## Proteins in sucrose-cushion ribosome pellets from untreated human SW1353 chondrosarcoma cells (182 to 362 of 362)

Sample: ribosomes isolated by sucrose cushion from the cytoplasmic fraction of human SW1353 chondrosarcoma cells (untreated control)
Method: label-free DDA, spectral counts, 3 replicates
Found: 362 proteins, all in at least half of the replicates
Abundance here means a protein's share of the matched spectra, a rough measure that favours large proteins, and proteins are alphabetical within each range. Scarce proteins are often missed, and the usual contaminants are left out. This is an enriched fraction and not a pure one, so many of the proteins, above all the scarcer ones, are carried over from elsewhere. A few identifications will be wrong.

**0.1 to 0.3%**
Gene	Protein
ABCE1	ATP-binding cassette sub-family E member 1
AIMP2	Aminoacyl tRNA synthase complex-interacting multifunctional protein 2
AP2A2	AP-2 complex subunit alpha-2
APEX1	DNA repair nuclease/redox regulator APEX1
APOBEC3C	DNA dC->dU-editing enzyme APOBEC-3C
ASPH	Aspartyl/asparaginyl beta-hydroxylase
CDC42	Cell division control protein 42 homolog
CKAP5	Cytoskeleton-associated protein 5
CLINT1	Clathrin interactor 1
CORO1C	Coronin-1C
DDOST	Dolichyl-diphosphooligosaccharide--protein glycosyltransferase 48 kDa subunit
DDX5	Probable ATP-dependent RNA helicase DDX5
DOCK10	Dedicator of cytokinesis protein 10
DTX3L	E3 ubiquitin-protein ligase DTX3L
EDF1	Endothelial differentiation-related factor 1
EEF2	Elongation factor 2
EFTUD2	116 kDa U5 small nuclear ribonucleoprotein component
EIF3F	Eukaryotic translation initiation factor 3 subunit F
EIF3G	Eukaryotic translation initiation factor 3 subunit G
EIF5A	Eukaryotic translation initiation factor 5A-1
ENAH	Protein enabled homolog
FSCN1	Fascin
GEMIN4	Gem-associated protein 4
GLG1	Golgi apparatus protein 1
HNRNPA3	Heterogeneous nuclear ribonucleoprotein A3
HNRNPC	Heterogeneous nuclear ribonucleoproteins C1/C2
HNRNPL	Heterogeneous nuclear ribonucleoprotein L
LARP1	La-related protein 1
LDHA	L-lactate dehydrogenase A chain
MID1	E3 ubiquitin-protein ligase Midline-1
NACA	Nascent polypeptide-associated complex subunit alpha
NCKAP1	Nck-associated protein 1
PABPC4	Polyadenylate-binding protein 4
PARP14	Protein mono-ADP-ribosyltransferase PARP14
PARP4	Protein mono-ADP-ribosyltransferase PARP4
PARP9	Protein mono-ADP-ribosyltransferase PARP9
PDCD4	Programmed cell death protein 4
RBMX	RNA-binding motif protein, X chromosome
RECQL	ATP-dependent DNA helicase Q1
RPL18	Large ribosomal subunit protein eL18
RPL29	Large ribosomal subunit protein eL29
RPL36	Large ribosomal subunit protein eL36
RPS25	Small ribosomal subunit protein eS25
RPS26	Small ribosomal subunit protein eS26
RPS27	Small ribosomal subunit protein eS27
RPS27L	Ribosomal protein eS27-like
SEC61A1	Protein transport protein Sec61 subunit alpha isoform 1
SFPQ	Splicing factor, proline- and glutamine-rich
SNRNP200	U5 small nuclear ribonucleoprotein 200 kDa helicase
SRP14	Signal recognition particle 14 kDa protein
SRP9	Signal recognition particle 9 kDa protein
SRPK2	SRSF protein kinase 2
SUB1	Activated RNA polymerase II transcriptional coactivator p15
TUBG1	Tubulin gamma-1 chain
UPF1	Regulator of nonsense transcripts 1
VCP	Transitional endoplasmic reticulum ATPase

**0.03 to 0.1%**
Symbol	Description
ABCD3	ATP-binding cassette sub-family D member 3
ABI1	Abl interactor 1
ACIN1	Apoptotic chromatin condensation inducer in the nucleus
ACTR1A	Alpha-centractin
ALDOA	Fructose-bisphosphate aldolase A
ALYREF	THO complex subunit 4
ANKRD17	Ankyrin repeat domain-containing protein 17
ANXA1	Annexin A1
AP1B1	AP-1 complex subunit beta-1
AP3M1	AP-3 complex subunit mu-1
AP3S1	AP-3 complex subunit sigma-1
ARHGEF10	Rho guanine nucleotide exchange factor 10
ASCC2	Activating signal cointegrator 1 complex subunit 2
BAG2	BAG family molecular chaperone regulator 2
CALD1	Caldesmon
CALM1	Calmodulin-1
CALR	Calreticulin
CDC42BPB	Serine/threonine-protein kinase MRCK beta
CFL1	Cofilin-1
CLTB	Clathrin light chain B
CNOT1	CCR4-NOT transcription complex subunit 1
COLGALT1	Procollagen galactosyltransferase 1
COPB2	Coatomer subunit beta'
CTNND1	Catenin delta-1
DDX17	Probable ATP-dependent RNA helicase DDX17
DECR1	2,4-dienoyl-CoA reductase [(3E)-enoyl-CoA-producing], mitochondrial
DHX29	ATP-dependent RNA helicase DHX29
DHX30	ATP-dependent RNA helicase DHX30
DNAJC2	DnaJ homolog subfamily C member 2
DOCK1	Dedicator of cytokinesis protein 1
DRG1	Developmentally-regulated GTP-binding protein 1
EDC4	Enhancer of mRNA-decapping protein 4
EEF1E1	Eukaryotic translation elongation factor 1 epsilon-1
EIF2AK2	Interferon-induced, double-stranded RNA-activated protein kinase
EIF2B2	Translation initiation factor eIF2B subunit beta
EIF2B3	Translation initiation factor eIF2B subunit gamma
EIF2B4	Translation initiation factor eIF2B subunit delta
EIF2B5	Translation initiation factor eIF2B subunit epsilon
EIF2S2	Eukaryotic translation initiation factor 2 subunit 2
EIF6	Eukaryotic translation initiation factor 6
ELAVL1	ELAV-like protein 1
ELMO1	Engulfment and cell motility protein 1
ERLIN2	Erlin-2
EWSR1	RNA-binding protein EWS
EXOC2	Exocyst complex component 2
EXOC4	Exocyst complex component 4
FMNL3	Formin-like protein 3
FMR1	Fragile X messenger ribonucleoprotein 1
FUS	RNA-binding protein FUS
G3BP1	Ras GTPase-activating protein-binding protein 1
GAK	Cyclin-G-associated kinase
GYG1	Glycogenin-1
H3C1	Histone H3.1
HNRNPA2B1	Heterogeneous nuclear ribonucleoproteins A2/B1
HNRNPD	Heterogeneous nuclear ribonucleoprotein D0
HNRNPH1	Heterogeneous nuclear ribonucleoprotein H
HSD17B4	Peroxisomal multifunctional enzyme type 2
KHDRBS1	KH domain-containing, RNA-binding, signal transduction-associated protein 1
KIF2A	Kinesin-like protein KIF2A
LAMB1	Laminin subunit beta-1
LTN1	E3 ubiquitin-protein ligase listerin
LUC7L2	Putative RNA-binding protein Luc7-like 2
MAGEB2	Melanoma-associated antigen B2
MAGOHB	Protein mago nashi homolog 2
MAGT1	Dolichyl-diphosphooligosaccharide--protein glycosyltransferase subunit MAGT1
MAP4	Microtubule-associated protein 4
MAP7D1	MAP7 domain-containing protein 1
MATR3	Matrin-3
MOV10	Helicase MOV-10
MYL9	Myosin regulatory light polypeptide 9
NCBP1	Nuclear cap-binding protein subunit 1
NEMF	Ribosome quality control complex subunit NEMF
NMT1	Glycylpeptide N-tetradecanoyltransferase 1
NONO	Non-POU domain-containing octamer-binding protein
NSUN2	RNA cytosine C(5)-methyltransferase NSUN2
P4HB	Protein disulfide-isomerase
PALLD	Palladin
PCBP2	Poly(rC)-binding protein 2
PICALM	Phosphatidylinositol-binding clathrin assembly protein
PIK3C2A	Phosphatidylinositol 4-phosphate 3-kinase C2 domain-containing subunit alpha
PLCB4	1-phosphatidylinositol 4,5-bisphosphate phosphodiesterase beta-4
PLOD1	Procollagen-lysine,2-oxoglutarate 5-dioxygenase 1
PRDX1	Peroxiredoxin-1
PRKRA	Interferon-inducible double-stranded RNA-dependent protein kinase activator A
PRP4K	Serine/threonine-protein kinase PRP4 homolog
PRPF19	Pre-mRNA-processing factor 19
PRPF8	Pre-mRNA-processing-splicing factor 8
PURA	Transcriptional activator protein Pur-alpha
PURB	Transcriptional regulator protein Pur-beta
PYM1	Partner of Y14 and mago
RBM39	RNA-binding protein 39
RBM8A	RNA-binding protein 8A
RPL35	Large ribosomal subunit protein uL29
RTRAF	RNA transcription, translation and transport factor protein
SBF1	Myotubularin-related protein 5
SKIC2	Superkiller complex protein 2
SKIC3	Superkiller complex protein 3
SKIC8	Superkiller complex protein 8
SMC4	Structural maintenance of chromosomes protein 4
SNRNP70	U1 small nuclear ribonucleoprotein 70 kDa
SNRPD1	Small nuclear ribonucleoprotein Sm D1
SNRPD2	Small nuclear ribonucleoprotein Sm D2
SNRPD3	Small nuclear ribonucleoprotein Sm D3
SPATS2L	SPATS2-like protein
SRP54	Signal recognition particle subunit SRP54
SRP72	Signal recognition particle subunit SRP72
SRPK1	SRSF protein kinase 1
SRPRA	Signal recognition particle receptor subunit alpha
SRSF6	Serine/arginine-rich splicing factor 6
SSB	Lupus La protein
SSR4	Translocon-associated protein subunit delta
SURF4	Surfeit locus protein 4
THOC2	THO complex subunit 2
TKT	Transketolase
TUBGCP3	Gamma-tubulin complex component 3
UACA	Uveal autoantigen with coiled-coil domains and ankyrin repeats
UBAP2L	Ubiquitin-associated protein 2-like
VASP	Vasodilator-stimulated phosphoprotein
YBX3	Y-box-binding protein 3
YTHDC2	3'-5' RNA helicase YTHDC2
YTHDF1	YTH domain-containing family protein 1
YWHAE	14-3-3 protein epsilon
ZC3H7B	Zinc finger CCCH domain-containing protein 7B
ZC3HAV1	Zinc finger CCCH-type antiviral protein 1
ZNF622	Cytoplasmic 60S subunit biogenesis factor ZNF622